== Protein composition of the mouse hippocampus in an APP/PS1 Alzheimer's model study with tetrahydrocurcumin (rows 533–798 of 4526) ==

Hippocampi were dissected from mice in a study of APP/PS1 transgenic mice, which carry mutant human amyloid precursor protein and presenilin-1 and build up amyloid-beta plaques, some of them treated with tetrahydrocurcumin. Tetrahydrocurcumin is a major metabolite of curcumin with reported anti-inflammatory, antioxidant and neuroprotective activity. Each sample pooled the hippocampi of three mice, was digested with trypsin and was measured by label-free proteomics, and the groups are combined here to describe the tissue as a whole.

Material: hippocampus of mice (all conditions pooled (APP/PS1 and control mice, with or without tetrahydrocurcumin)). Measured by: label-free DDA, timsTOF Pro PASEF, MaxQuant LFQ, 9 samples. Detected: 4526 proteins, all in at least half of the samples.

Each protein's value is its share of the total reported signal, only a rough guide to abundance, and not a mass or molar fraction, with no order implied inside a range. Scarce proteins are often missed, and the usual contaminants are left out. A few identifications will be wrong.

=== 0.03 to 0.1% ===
Gene,Description
Abhd12,Lysophosphatidylserine lipase ABHD12
Acaa2,"3-ketoacyl-CoA thiolase, mitochondrial"
Acadl,"Long-chain specific acyl-CoA dehydrogenase, mitochondrial"
Acat2,"Acetyl-CoA acetyltransferase, cytosolic"
Actn2,Alpha-actinin-2
Actr1a,Alpha-centractin
Adam22,Disintegrin and metalloproteinase domain-containing protein 22
Adgrl1,Adhesion G protein-coupled receptor L1
Agap2,"Arf-GAP with GTPase, ANK repeat and PH domain-containing protein 2"
Agap3,"Arf-GAP with GTPase, ANK repeat and PH domain-containing protein 3"
Agk,"Acylglycerol kinase, mitochondrial"
Ahcy,Adenosylhomocysteinase
Ak1,Adenylate kinase isoenzyme 1
Aldh7a1,Alpha-aminoadipic semialdehyde dehydrogenase
Anks1b,Ankyrin repeat and sterile alpha motif domain-containing protein 1B
Anxa5,Annexin A5
Apoe,Apolipoprotein E
Apoo,MICOS complex subunit Mic26
App,Amyloid-beta precursor protein
Arf5,ADP-ribosylation factor 5
Arhgef7,Rho guanine nucleotide exchange factor 7
Arl8a,ADP-ribosylation factor-like protein 8A
Astn1,Astrotactin-1
Atp1b3,Sodium/potassium-transporting ATPase subunit beta-3
Atp5me,"ATP synthase F(0) complex subunit e, mitochondrial"
Braf,Serine/threonine-protein kinase B-raf
C3,Complement C3
Cacng8,Voltage-dependent calcium channel gamma-8 subunit
Cadm1,Cell adhesion molecule 1
Calb1,Calbindin
Camk1d,Calcium/calmodulin-dependent protein kinase type 1D
Capn2,Calpain-2 catalytic subunit
Cask,Peripheral plasma membrane protein CASK
Caskin1,Caskin-1
Cdh2,Cadherin-2
Cdk5,Cyclin-dependent kinase 5
Cds2,Phosphatidate cytidylyltransferase 2
Cfl2,Cofilin-2
Ckap5,Cytoskeleton-associated protein 5
Clip2,CAP-Gly domain-containing linker protein 2
Cpe,Carboxypeptidase E
Crnkl1,Crooked neck-like protein 1
Cyrib,CYFIP-related Rac1 interactor B
Dars1,"Aspartate--tRNA ligase, cytoplasmic"
Dbnl,Drebrin-like protein
Dctn4,Dynactin subunit 4
Ddx1,ATP-dependent RNA helicase DDX1
Ddx3x/D1Pas1,ATP-dependent RNA helicase DDX3X
Dhx9,ATP-dependent RNA helicase A
Dlg3,Disks large homolog 3
Dnaja1,DnaJ homolog subfamily A member 1
Dst,Dystonin
Echs1,"Enoyl-CoA hydratase, mitochondrial"
Ehd1,EH domain-containing protein 1
Eif5a,Eukaryotic translation initiation factor 5A-1
Epha4,Ephrin type-A receptor 4
Ephx2,Bifunctional epoxide hydrolase 2
Eprs1,Bifunctional glutamate/proline--tRNA ligase
Esd,S-formylglutathione hydrolase
Etfa,"Electron transfer flavoprotein subunit alpha, mitochondrial"
Fabp5,Fatty acid-binding protein 5
Gad1,Glutamate decarboxylase 1
Gad2,Glutamate decarboxylase 2
Gdap1,Ganglioside-induced differentiation-associated protein 1
Get3,ATPase GET3
Git1,ARF GTPase-activating protein GIT1
Gja1,Gap junction alpha-1 protein
Glo1,Lactoylglutathione lyase
Gltp,Glycolipid transfer protein
Gnaz,Guanine nucleotide-binding protein G(z) subunit alpha
Gpc1,Glypican-1
Gpd1l,Glycerol-3-phosphate dehydrogenase 1-like protein
Gprin1,G protein-regulated inducer of neurite outgrowth 1
Grin2a,"Glutamate receptor ionotropic, NMDA 2A"
H3-3a/H3-5,Histone H3.3
Hdhd2,Haloacid dehalogenase-like hydrolase domain-containing protein 2
Hist1h2bp/H2bc12/H2bc4/…,Histone H2B type 1-P
Hnrnpd,Heterogeneous nuclear ribonucleoprotein D0
Hnrnpul2,Heterogeneous nuclear ribonucleoprotein U-like protein 2
Hsd17b10,3-hydroxyacyl-CoA dehydrogenase type-2
Hspa1a,Heat shock 70 kDa protein 1A
Htt,Huntingtin
Ipo5,Importin-5
Iqgap2,Ras GTPase-activating-like protein IQGAP2
Iqsec1,IQ motif and SEC7 domain-containing protein 1
Iqsec2,IQ motif and SEC7 domain-containing protein 2
Itpr1,"Inositol 1,4,5-trisphosphate-gated calcium channel ITPR1"
Kbtbd11,Kelch repeat and BTB domain-containing protein 11
Kctd12,BTB/POZ domain-containing protein KCTD12
Kif2a,Kinesin-like protein KIF2A
L1cam,Neural cell adhesion molecule L1
Lancl1,Glutathione S-transferase LANCL1
Lars1,"Leucine--tRNA ligase, cytoplasmic"
Lgalsl,Galectin-related protein
Lmna,Prelamin-A/C
Lmnb1,Lamin-B1
Lonp1,"Lon protease homolog, mitochondrial"
Lta4h,Leukotriene A-4 hydrolase
Maob,Amine oxidase [flavin-containing] B
Mapk3,Mitogen-activated protein kinase 3
Marcks,Myristoylated alanine-rich C-kinase substrate
Me1,NADP-dependent malic enzyme
Me3,"NADP-dependent malic enzyme, mitochondrial"
Mff,Mitochondrial fission factor
Mgll,Monoglyceride lipase
Msn,Moesin
Mtco1,Cytochrome c oxidase subunit 1
Mtor,Serine/threonine-protein kinase mTOR
Myl12b,Myosin regulatory light chain 12B
Nars1,"Asparagine--tRNA ligase, cytoplasmic"
Naxe,NAD(P)H-hydrate epimerase
Ncam2,Neural cell adhesion molecule 2
Nceh1,Neutral cholesterol ester hydrolase 1
Ncs1,Neuronal calcium sensor 1
Ndufa10,"NADH dehydrogenase [ubiquinone] 1 alpha subcomplex subunit 10, mitochondrial"
Ndufa11,NADH dehydrogenase [ubiquinone] 1 alpha subcomplex subunit 11
Ndufa3,NADH dehydrogenase [ubiquinone] 1 alpha subcomplex subunit 3
Ndufa6,NADH dehydrogenase [ubiquinone] 1 alpha subcomplex subunit 6
Ndufab1,"Acyl carrier protein, mitochondrial"
Ndufb7,NADH dehydrogenase [ubiquinone] 1 beta subcomplex subunit 7
Ndufb8,"NADH dehydrogenase [ubiquinone] 1 beta subcomplex subunit 8, mitochondrial"
Ndufs5,NADH dehydrogenase [ubiquinone] iron-sulfur protein 5
Nlgn3,Neuroligin-3
Nono,Non-POU domain-containing octamer-binding protein
Nt5dc3,5'-nucleotidase domain-containing protein 3
Nup188,Nucleoporin NUP188
Nutf2,Nuclear transport factor 2
Oat,"Ornithine aminotransferase, mitochondrial"
Ola1,Obg-like ATPase 1
Pabpc1,Polyadenylate-binding protein 1
Pafah1b2,Platelet-activating factor acetylhydrolase IB subunit alpha2
Pcbp1,Poly(rC)-binding protein 1
Pcbp2,Poly(rC)-binding protein 2
Pde1a,"Dual specificity calcium/calmodulin-dependent 3',5'-cyclic nucleotide phosphodiesterase 1A"
Pdhx,"Pyruvate dehydrogenase protein X component, mitochondrial"
Pea15,Astrocytic phosphoprotein PEA-15
Pls3,Plastin-3
Plxna1,Plexin-A1
Ppa2,"Inorganic pyrophosphatase 2, mitochondrial"
Ppm1h,Protein phosphatase 1H
Ppp3cb,Serine/threonine-protein phosphatase 2B catalytic subunit beta isoform
Prdx1,Peroxiredoxin-1
Prep,Prolyl endopeptidase
Prkar2a,cAMP-dependent protein kinase type II-alpha regulatory subunit
Prnp,Major prion protein
Prrt2,Proline-rich transmembrane protein 2
Psat1,Phosphoserine aminotransferase
Psma6,Proteasome subunit alpha type-6
Psma7,Proteasome subunit alpha type-7
Psmb2,Proteasome subunit beta type-2
Psmb3,Proteasome subunit beta type-3
Psmc1,26S proteasome regulatory subunit 4
Psmc2,26S proteasome regulatory subunit 7
Psmc4,26S proteasome regulatory subunit 6B
Psmc5,26S proteasome regulatory subunit 8
Psmc6,26S proteasome regulatory subunit 10B
Ptpn11,Tyrosine-protein phosphatase non-receptor type 11
Purb,Transcriptional regulator protein Pur-beta
Pygm,"Glycogen phosphorylase, muscle form"
Rab1a,Ras-related protein Rab-1A
Rab1b,Ras-related protein Rab-1B
Rab3c,Ras-related protein Rab-3C
Rack1,Small ribosomal subunit protein RACK1
Rgs14,Regulator of G-protein signaling 14
Rgs7,Regulator of G-protein signaling 7
Rhoa/Rhoc,Transforming protein RhoA
Rims1,Regulating synaptic membrane exocytosis protein 1
Rnh1,Ribonuclease inhibitor
Rogdi,Protein rogdi homolog
Rpn1,Dolichyl-diphosphooligosaccharide--protein glycosyltransferase subunit 1
Rpn2,Dolichyl-diphosphooligosaccharide--protein glycosyltransferase subunit 2
Rps7,Small ribosomal subunit protein eS7
Scn2a,Sodium channel protein type 2 subunit alpha
Sec14l2,SEC14-like protein 2
Sec23a,Protein transport protein Sec23A
Septin6,Septin-6
Sh3glb2,Endophilin-B2
Shank3,SH3 and multiple ankyrin repeat domains protein 3
Sipa1,Signal-induced proliferation-associated protein 1
Slc25a3,Solute carrier family 25 member 3
Slc25a5,ADP/ATP translocase 2
Slc8a1,Sodium/calcium exchanger 1
Snap47,Synaptosomal-associated protein 47
Snca,Alpha-synuclein
Sod2,"Superoxide dismutase [Mn], mitochondrial"
Srr,Serine racemase
Strn,Striatin
Stxbp5,Syntaxin-binding protein 5
Suclg1,"Succinate--CoA ligase [ADP/GDP-forming] subunit alpha, mitochondrial"
Tardbp,TAR DNA-binding protein 43
Tcp1,T-complex protein 1 subunit alpha
Tecpr1,Tectonin beta-propeller repeat-containing protein 1
Thop1,Thimet oligopeptidase
Tln1,Talin-1
Tpp2,Tripeptidyl-peptidase 2
Tprg1l,Tumor protein p63-regulated gene 1-like protein
Tpt1,Translationally-controlled tumor protein
Tst,Thiosulfate sulfurtransferase
Ttyh1,Protein tweety homolog 1
Twf2,Twinfilin-2
Txnl1,Thioredoxin-like protein 1
Ubqln2,Ubiquilin-2
Unc13a,Protein unc-13 homolog A
Uso1,General vesicular transport factor p115
Usp14,Ubiquitin carboxyl-terminal hydrolase 14
Usp48,Ubiquitin carboxyl-terminal hydrolase 48
Usp7,Ubiquitin carboxyl-terminal hydrolase 7
Vapa,Vesicle-associated membrane protein-associated protein A
Vapb,Vesicle-associated membrane protein-associated protein B
Vars1,Valine--tRNA ligase
Vps13c,Intermembrane lipid transfer protein VPS13C
Vps29,Vacuolar protein sorting-associated protein 29
Wnk1,Serine/threonine-protein kinase WNK1
Xpnpep1,Xaa-Pro aminopeptidase 1
Yars1,"Tyrosine--tRNA ligase, cytoplasmic"

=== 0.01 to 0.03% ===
Gene name,Description
Abi2,Abl interactor 2
Acsbg1,Long-chain-fatty-acid--CoA ligase ACSBG1
Aldh1b1,"Aldehyde dehydrogenase X, mitochondrial"
Arfgap1,ADP-ribosylation factor GTPase-activating protein 1
Arhgap1,Rho GTPase-activating protein 1
Ass1,Argininosuccinate synthase
Bpnt1,"3'(2'),5'-bisphosphate nucleotidase 1"
Clip1,CAP-Gly domain-containing linker protein 1
Cops4,COP9 signalosome complex subunit 4
Csnk2a2,Casein kinase II subunit alpha'
Dbi,Acyl-CoA-binding protein
Dclk2,Serine/threonine-protein kinase DCLK2
Dgkg,Diacylglycerol kinase gamma
Diras2,GTP-binding protein Di-Ras2
Dlgap1,Disks large-associated protein 1
Dock9,Dedicator of cytokinesis protein 9
Erlin2,Erlin-2
Etfb,Electron transfer flavoprotein subunit beta
Etfdh,"Electron transfer flavoprotein-ubiquinone oxidoreductase, mitochondrial"
Fbxl16,F-box/LRR-repeat protein 16
Gars1,Glycine--tRNA ligase
Glg1,Golgi apparatus protein 1
Gng7,Guanine nucleotide-binding protein G(I)/G(S)/G(O) subunit gamma-7
Gpr158,Metabotropic glycine receptor
Hnrnpdl,Heterogeneous nuclear ribonucleoprotein D-like
Hnrnpl,Heterogeneous nuclear ribonucleoprotein L
Hnrnpm,Heterogeneous nuclear ribonucleoprotein M
Ipo7,Importin-7
Khsrp,Far upstream element-binding protein 2
Klc1,Kinesin light chain 1
Lrba,Lipopolysaccharide-responsive and beige-like anchor protein
Lypla2,Acyl-protein thioesterase 2
Madd,MAP kinase-activating death domain protein
Mpp2,MAGUK p55 subfamily member 2
Mthfd1,"C-1-tetrahydrofolate synthase, cytoplasmic"
Myo6,Unconventional myosin-VI
P4hb,Protein disulfide-isomerase
Pdcd6ip,Programmed cell death 6-interacting protein
Pgm1,Phosphoglucomutase-1
Pip4k2b,Phosphatidylinositol 5-phosphate 4-kinase type-2 beta
Por,NADPH--cytochrome P450 reductase
Psap,Prosaposin
Psmb1,Proteasome subunit beta type-1
Rab2a,Ras-related protein Rab-2A
Rufy3,Protein RUFY3
Sfxn5,Sideroflexin-5
Sms,Spermine synthase
Stxbp5l,Syntaxin-binding protein 5-like
Twf1,Twinfilin-1
Ube2l3,Ubiquitin-conjugating enzyme E2 L3
Ywhag,14-3-3 protein gamma